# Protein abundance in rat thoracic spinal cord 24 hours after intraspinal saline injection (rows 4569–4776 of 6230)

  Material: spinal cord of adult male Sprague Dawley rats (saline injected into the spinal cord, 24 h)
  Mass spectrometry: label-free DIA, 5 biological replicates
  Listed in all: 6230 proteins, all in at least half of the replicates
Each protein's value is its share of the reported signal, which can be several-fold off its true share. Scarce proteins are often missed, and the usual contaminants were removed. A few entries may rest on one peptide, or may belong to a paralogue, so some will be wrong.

Actin-like 6A (Actl6a) [Q4KM87]: 9.9 ppm; Dolichyl-diphosphooligosaccharide-protein glycosyltransferase subunit TMEM258 (Tmem258b) [D3ZS52]: 9.9 ppm, found in 4 of 5; Phospholipid-transporting ATPase (Atp11a) [A0A8I5ZTL7]: 9.8 ppm; 1-acylglycerol-3-phosphate O-acyltransferase ABHD5 (Abhd5) [Q6QA69]: 9.8 ppm; HCLS1-associated protein X-1 (Hax1) [Q7TSE9]: 9.8 ppm; Methionine--tRNA ligase, mitochondrial (Mars2) [D4A9V7]: 9.8 ppm; Dishevelled segment polarity protein 3 (Dvl3) [D4ADV8]: 9.8 ppm; Low density lipoprotein receptor adapter protein 1 (Ldlrap1) [D3ZAR1]: 9.8 ppm; Large ribosomal subunit protein uL24m (Mrpl24) [Q66H47]: 9.8 ppm; Nuclear receptor interacting protein 2 (Nrip2) [A0A8I6APM8]: 9.8 ppm; Gamma-aminobutyric acid receptor subunit gamma-2 (Gabrg2) [P18508]: 9.8 ppm; Acyl-CoA synthetase short-chain family member 3, mitochondrial (Acss3) [A0A0G2K047]: 9.8 ppm; Tetratricopeptide repeat protein 19, mitochondrial (Ttc19) [D4A6D7]: 9.8 ppm; Pleiotrophin (Ptn) [P63090]: 9.8 ppm; RAF proto-oncogene serine/threonine-protein kinase (Raf1) [P11345]: 9.8 ppm.
Biogenesis of lysosome-related organelles complex-1 subunit 2 (Bloc1s2) [Q32WR5]: 9.8 ppm; Metabotropic glutamate receptor 3 (Grm3) [P31422]: 9.7 ppm; Pleckstrin homology domain containing A6 (Plekha6) [A0A8I6AKY1]: 9.7 ppm; Phosphatidylserine synthase 2 (Ptdss2) [B2GV22]: 9.7 ppm; Sorting nexin-15 (Snx15) [Q4V896]: 9.7 ppm; Bridging integrator 3 (Bin3) [Q68FW8]: 9.7 ppm; Tetraspanin (Tspan6) [B0BN20]: 9.7 ppm; CAP-GLY domain containing linker protein 3 (Clip3) [M0R4N9]: 9.7 ppm; Growth arrest-specific 2 like 1 (Gas2l1) [D3ZR69]: 9.7 ppm; Anaphase promoting complex subunit 1 (Anapc1) [A0A8I6A4J8]: 9.7 ppm; Cadherin 10 (Cdh10) [F1LR98]: 9.7 ppm; Inositol hexakisphosphate kinase 1 (Ip6k1) [Q9ESM0]: 9.7 ppm; Ribulose-phosphate 3-epimerase (Rpe) [A0A0G2JW38]: 9.7 ppm; Receptor expression-enhancing protein (Reep1) [D4A193]: 9.7 ppm; Ig-like domain-containing protein (ENSRNOG00000063707) [A0A8I5Y662]: 9.6 ppm.
ATP-binding cassette subfamily C member 4 (Abcc4) [F1M3J4]: 9.6 ppm; Large ribosomal subunit protein eL28 (Rpl28) [P17702]: 9.6 ppm; Patatin-like phospholipase domain-containing protein 2 (Pnpla2) [P0C548]: 9.6 ppm; Mitochondrial nicotinamide adenine dinucleotide transporter SLC25A51 (Slc25a51) [Q52KK3]: 9.6 ppm; Protein RER1 (Rer1) [Q498C8]: 9.6 ppm; Fucose-1-phosphate guanylyltransferase (Fpgt) [A0A0G2K0C0]: 9.6 ppm; Ras-related GTP-binding protein A (Rraga) [Q63486]: 9.6 ppm; Nicastrin (Ncstn) [Q8CGU6]: 9.6 ppm; Archaemetzincin-2 (Amz2) [Q400C7]: 9.6 ppm; Trafficking protein particle complex subunit 12 (Trappc12) [D3ZE49]: 9.6 ppm; Allograft inflammatory factor 1 (Aif1) [P55009]: 9.6 ppm; Conserved oligomeric Golgi complex subunit 4 (Cog4) [D3ZZM3]: 9.6 ppm; Dual specificity mitogen-activated protein kinase kinase 7 (Map2k7) [Q4KSH7]: 9.5 ppm; Fasciculation and elongation protein zeta-1 (Fez1) [P97577]: 9.5 ppm; Transcription elongation factor SPT4 (Supt4h1) [B5DEM7]: 9.5 ppm.
Glutathione peroxidase (Gpx7) [D3ZQI1]: 9.5 ppm; Uncharacterized protein C6orf47 homolog (G4) [Q6MG51]: 9.5 ppm; Stomatin (Stom) [A0A8I5ZV26]: 9.5 ppm; InaD-like protein (Patj) [F1MAD2]: 9.5 ppm; Mu-type opioid receptor (Oprm1) [P33535]: 9.4 ppm; Fibroblast growth factor receptor (Fgfr2) [F1LSG7]: 9.4 ppm; Peroxisomal ATPase PEX6 (Pex6) [P54777]: 9.4 ppm; Fas apoptotic inhibitory molecule 1 (Faim) [Q8R5H8]: 9.4 ppm; Lipopolysaccharide-induced tumor necrosis factor-alpha factor homolog (Litaf) [P0C0T0]: 9.4 ppm, found in 4 of 5; Selenoprotein P (Selenop) [P25236]: 9.4 ppm; MOB kinase activator 3A (Mob3a) [B5DEX8]: 9.4 ppm; RNA-binding protein with serine-rich domain 1 (Rnps1) [Q6AYK1]: 9.4 ppm; Sm protein F (Snrpf) [D4AAT4]: 9.4 ppm; Clavesin-2 (Clvs2) [A6JUQ6]: 9.3 ppm; Ferredoxin-2, mitochondrial (Fdx2) [D4A8N2]: 9.3 ppm.
Guided entry of tail-anchored proteins factor CAMLG (Camlg) [Q6DGG9]: 9.3 ppm; Phosphatidylinositol 3-kinase regulatory subunit alpha (Pik3r1) [Q63787]: 9.3 ppm; Spire-type actin nucleation factor 1 (Spire1) [A0A0G2JZR0]: 9.3 ppm; Fructose-bisphosphate aldolase B (Aldob) [P00884]: 9.3 ppm, found in 4 of 5; Rab9 effector protein with kelch motifs (Rabepk) [Q4V8F4]: 9.3 ppm; TLE family member 5 (Tle5) [P63003]: 9.3 ppm; Follistatin-related protein 1 (Fstl1) [Q62632]: 9.3 ppm; Translational activator of cytochrome c oxidase 1 (Taco1) [B2RYT9]: 9.3 ppm; FERM domain containing 5 (Frmd5) [A0A8I6G8G4]: 9.3 ppm; Armadillo repeat-containing protein 8 (Armc8) [F1M943]: 9.3 ppm; Wiskott-Aldrich syndrome protein family member (Wasf3) [M0R7F3]: 9.3 ppm; Sodium/myo-inositol cotransporter 2 (Slc5a11) [Q9Z1F2]: 9.3 ppm; ER membrane protein complex subunit 6 (Emc6) [D4ABX9]: 9.3 ppm; CDC42 effector protein 4 (Cdc42ep4) [B1WC33]: 9.3 ppm; Tetraspanin (Tspan9) [A0A0G2JY11]: 9.3 ppm.
Oxidoreductase NAD-binding domain-containing protein 1 (Oxnad1) [A0A0G2K466]: 9.3 ppm; Thrombospondin type 1 domain containing 7A (Thsd7a) [F1MA97]: 9.3 ppm; E3 ubiquitin-protein ligase rififylin (Rffl) [Q8CIN9]: 9.2 ppm; Myb-binding protein 1A (Mybbp1a) [O35821]: 9.2 ppm; FGF1 intracellular binding protein (Fibp) [A0A8J8Y8E0]: 9.2 ppm; non-specific serine/threonine protein kinase (Stk25) [Q6V9V9]: 9.2 ppm; Rho GTPase-activating protein 27 (Arhgap27) [Q6TLK4]: 9.2 ppm; Opioid growth factor receptor (Ogfr) [Q9QXY4]: 9.2 ppm; Microtubule associated scaffold protein 2 (Mtus2) [A0A0G2K4U7]: 9.2 ppm; Testis expressed 2 (Tex2) [G3V9L1]: 9.2 ppm; Parvin, beta (Parvb) [A0A0G2KB09]: 9.2 ppm; Integrin beta (Itgb2) [B2RYB8]: 9.1 ppm; Epithelial discoidin domain-containing receptor 1 (Ddr1) [Q63474]: 9.1 ppm; Calcineurin B homologous protein 3 (Tesc) [D3ZTN1]: 9.1 ppm; Reticulophagy regulator 2 (Retreg2) [Q3MHU5]: 9.1 ppm.
Stromal cell-derived factor 2-like 1 (Sdf2l1) [D4A9Y0]: 9.1 ppm; RUN and FYVE domain containing 1 (Rufy1) [F1LR42]: 9.1 ppm; Protein fem-1 homolog A (Fem1a) [Q4V890]: 9.1 ppm; Zinc finger protein 330 (Zfp330) [D3ZSN4]: 9.1 ppm; SWI/SNF-related matrix-associated actin-dependent regulator of chromatin subfamily A member 4 (Smarca4) [Q8K1P7]: 9.1 ppm, found in 4 of 5; Protein MIX23 (Mix23) [D4A305]: 9.1 ppm; Structural maintenance of chromosomes protein 1A (Smc1a) [Q9Z1M9]: 9.1 ppm; Disks large homolog 3 (Dlg3) [Q62936]: 9.1 ppm; Polypeptide N-acetylgalactosaminyltransferase (Galnt16) [F1LQN1]: 9.1 ppm; Striatin 4 (Strn4) [F1M6V8]: 9.1 ppm; Transcription elongation factor A like 3 (Tceal6) [M0RBL8]: 9.1 ppm; Homeobox protein Hox-B8 (Hoxb8/Hoxc8) [P18863]: 9 ppm; Noelin (Olfm1) [Q62609]: 9 ppm; Transmembrane protein 151A (Tmem151a) [M0RAG0]: 9 ppm; cAMP and cAMP-inhibited cGMP 3',5'-cyclic phosphodiesterase 10A (Pde10a) [Q9QYJ6]: 9 ppm.
KN motif and ankyrin repeat domains 1 (Kank1) [A0A8I6AL84]: 9 ppm; Small ribosomal subunit protein mS26 (Mrps26) [Q9EPJ3]: 9 ppm; Secernin-2 (Scrn2) [Q6AYR8]: 9 ppm; Tumor suppressor candidate 3 (Tusc3) [Q6AY49]: 9 ppm; Mitochondrial ribosomal protein S28 (Mrps28) [A0A8I6AH21]: 9 ppm, found in 3 of 5; DNA-directed RNA polymerase subunit (Polr2a) [D4A5A6]: 9 ppm; Kynurenine formamidase (Afmid) [M0RC77]: 9 ppm; NIF3-like protein 1 (Nif3l1) [Q4V7D6]: 9 ppm; Pleckstrin homology domain containing A5 (Plekha5) [E9PTG5]: 9 ppm; Mitochondrial ribosomal protein L1 (Mrpl1) [A0A0G2JUV4]: 9 ppm; Cytospin-A (Specc1l) [Q2KN99]: 8.9 ppm; Cleavage stimulation factor subunit 1 (Cstf1) [Q5BJQ6]: 8.9 ppm; FERM domain containing kindlin 3 (Fermt3) [B2GVB9]: 8.9 ppm; Phosphomevalonate kinase (Pmvk) [Q5RK24]: 8.9 ppm; Large ribosomal subunit protein uL2m (Mrpl2) [Q498T4]: 8.9 ppm.
Metabolism of cobalamin associated A (Mmaa) [D3ZNY3]: 8.9 ppm; Signal-induced proliferation-associated 1-like protein 1 (Sipa1l1) [O35412]: 8.9 ppm; Glycosylphosphatidylinositol anchor attachment 1 (Gpaa1) [F7EVW7]: 8.9 ppm; Cytoplasmic dynein 2 heavy chain 1 (Dync2h1) [Q9JJ79]: 8.9 ppm; Purkinje cell protein 4-like 1 (Pcp4l1) [A0A8J8XIE2]: 8.9 ppm; Focadhesin (Focad) [F1LU27]: 8.9 ppm; Mitogen-activated protein kinase kinase kinase kinase 3 (Map4k3) [Q924I2]: 8.8 ppm; Hippocalcin-like protein 4 (Hpcal4) [P35332]: 8.8 ppm; Paxillin (Pxn) [Q66H76]: 8.8 ppm; Ras-related protein Rab-28 (Rab28) [P51158]: 8.8 ppm; Ubiquitin carboxyl-terminal hydrolase 10 (Usp10) [Q3KR59]: 8.8 ppm; Nuclear pore membrane glycoprotein 210 (Nup210) [P11654]: 8.8 ppm; Mitochondrial ribosomal protein L48 (Mrpl48) [D3ZDX7]: 8.8 ppm; Cadherin 11 (Cdh11) [F1MAH6]: 8.8 ppm; Ubiquitin-conjugating enzyme E2A (Ube2a) [A0A8I5ZMP8]: 8.8 ppm.
Rhophilin-2 (Rhpn2) [D4A8N7]: 8.7 ppm; Hsp90 co-chaperone Cdc37-like 1 (Cdc37l1) [Q5XIC3]: 8.7 ppm; Claudin domain containing 1 (Cldnd1) [G3V674]: 8.7 ppm; Succinate dehydrogenase assembly factor 2, mitochondrial (Sdhaf2) [Q5RJQ7]: 8.7 ppm; Nucleobindin-2 (Nucb2) [Q9JI85]: 8.7 ppm; Osteopontin (Spp1) [P08721]: 8.7 ppm; Mothers against decapentaplegic homolog 4 (Smad4) [O70437]: 8.7 ppm; Cysteine and glycine-rich protein 2 (Csrp2) [Q62908]: 8.7 ppm; Protein-L-isoaspartate O-methyltransferase domain-containing protein 1 (Pcmtd1) [D4A629]: 8.7 ppm; DnaJ homolog subfamily C member 3 (Dnajc3) [Q9R0T3]: 8.7 ppm; ADP-ribosylation factor-binding protein GGA3 (Gga3) [A0A0G2JV04]: 8.7 ppm; COMM domain containing 4 (Commd4) [A0A0G2K6N9]: 8.7 ppm; SLIT-ROBO Rho GTPase activating protein 1 (Srgap1) [F1M287]: 8.7 ppm; Cellular retinoic acid-binding protein 2 (Crabp2) [P51673]: 8.7 ppm; Vav guanine nucleotide exchange factor 3 (Vav3) [A0A8I5ZPB5]: 8.7 ppm.
Arginine-hydroxylase NDUFAF5, mitochondrial (Ndufaf5) [B2GV71]: 8.7 ppm; Large ribosomal subunit protein mL41 (Mrpl41) [Q5BJX1]: 8.7 ppm; Protein transport protein Sec61 subunit gamma (Sec61gl2) [A0A0G2K7E7]: 8.6 ppm; N-acetylneuraminate lyase (Npl) [Q66H59]: 8.6 ppm; Solute carrier family 25, member 44 (Slc25a44) [A0A0U1RRT2]: 8.6 ppm; Dolichyl-diphosphooligosaccharide--protein glycosyltransferase subunit MAGT1 (Magt1) [O35777]: 8.6 ppm; EBP like (Ebpl) [D3ZXC8]: 8.6 ppm; Pleckstrin homology, MyTH4 and FERM domain containing H1 (Plekhh1) [D4AA54]: 8.6 ppm; COMM domain-containing protein 6 (Commd6) [D4A8E7]: 8.6 ppm; Solute carrier family 23 member 2 (Slc23a2) [Q9WTW8]: 8.6 ppm; Mitochondrial coenzyme A transporter SLC25A42 (Slc25a42) [P0C546]: 8.6 ppm; acetyl-CoA carboxylase (Acacb) [E9PSQ0]: 8.6 ppm; Somatomedin B and thrombospondin, type 1 domain containing (Sbspon) [D3ZS55]: 8.6 ppm; non-specific serine/threonine protein kinase (Stk38) [A0A8I5ZLY4]: 8.6 ppm; ARF GTPase-activating protein GIT2 (Git2) [Q66H91]: 8.6 ppm.
Plasminogen (Plg) [Q01177]: 8.6 ppm; Nucleoporin 133 (Nup133) [D3Z8B2]: 8.6 ppm; C-type mannose receptor 2 (Mrc2) [Q4TU93]: 8.6 ppm; Gamma-glutamyl cyclotransferase (Ggct) [D3ZPV8]: 8.5 ppm; Protein transport protein SEC23 (Sec23b) [D3ZCT7]: 8.5 ppm; Aldo-keto reductase family 7 member A3 (Akr7a3) [P38918]: 8.5 ppm; Transmembrane and coiled-coil domain family 2 (Tmcc2) [D3ZE26]: 8.5 ppm; Transmembrane protein 254 (Tmem254) [Q5U220]: 8.5 ppm; La ribonucleoprotein 4B (Larp4b) [D3ZF45]: 8.5 ppm; protein-serine/threonine phosphatase (Ctdsp1) [B1WC24]: 8.5 ppm; Synaptogyrin-2 (Syngr2) [O54980]: 8.5 ppm; Cytosolic iron-sulfur assembly component 2B (Ciao2b) [D3Z8Q7]: 8.4 ppm; DDB1- and CUL4-associated factor 8 (Dcaf8) [Q5U2M6]: 8.4 ppm; deoxyribose-phosphate aldolase (Dera) [F1M1H0]: 8.4 ppm; non-specific serine/threonine protein kinase (Srpk2) [B1WBT4]: 8.4 ppm.
GDNF family receptor alpha-1 (Gfra1) [Q62997]: 8.4 ppm; RNA binding motif protein 25-like 1 (Rbm25) [A0A8I6GMR5]: 8.4 ppm; Proteasome assembly chaperone 2 (Psmg2) [D3ZAQ4]: 8.4 ppm; Palmitoyltransferase ZDHHC5 (Zdhhc5) [Q2THW7]: 8.4 ppm; Kinesin-like protein KIF3C (Kif3c) [O55165]: 8.3 ppm; Golgi associated PDZ and coiled-coil motif containing (Gopc) [A0A8I5ZTW6]: 8.3 ppm; Cap binding complex dependent translation initiation factor (Ctif) [D3ZD47]: 8.3 ppm; CCR4-NOT transcription complex subunit 10 (Cnot10) [Q5XIA4]: 8.3 ppm; Thiamine pyrophosphokinase (Tpk1) [B5DEJ6]: 8.3 ppm; GTP-binding protein 1 (Gtpbp1) [D2XV59]: 8.3 ppm; Actin filament-associated protein 1 (Afap1) [Q8VH46]: 8.3 ppm; Sorting nexin 10 (Snx10) [A0A8I6APC8]: 8.3 ppm, found in 3 of 5; ELMO domain containing 2 (Elmod2) [D3ZNV6]: 8.3 ppm; Mitochondrial ribosomal protein L20 (Mrpl20) [A6IUS6]: 8.2 ppm; Serine/threonine-protein kinase PAK 5 (Pak5) [D4A280]: 8.2 ppm.
GTPase activating Rap/RanGAP domain-like 3 (Garnl3) [A0A8I6ALW8]: 8.2 ppm; Protein numb homolog (Numb) [Q2LC84]: 8.2 ppm; Survival of motor neuron-related-splicing factor 30 (Smndc1) [Q4QQU6]: 8.2 ppm; Profilin-3 (Pfn3) [M0RCP6]: 8.2 ppm; THO complex 3 (Thoc3) [A6KB01]: 8.2 ppm; Ig gamma-2B chain C region (Igh-1a) [P20761]: 8.2 ppm; Replication factor C subunit 4 (Rfc4) [B4F778]: 8.2 ppm; Intercellular adhesion molecule 2 (Icam2) [Q6AXM6]: 8.2 ppm; Protein S100-A9 (S100a9) [P50116]: 8.2 ppm; Cbx5 protein (Cbx5) [B2RYU7]: 8.2 ppm; Rho GTPase activating protein 12 (Arhgap12) [D3ZDI5]: 8.2 ppm; ADP-ribosylation factor-like protein 5A (Arl5a) [P51646]: 8.2 ppm; Phosphatidylcholine translocator ABCB4 (Abcb4) [Q08201]: 8.1 ppm.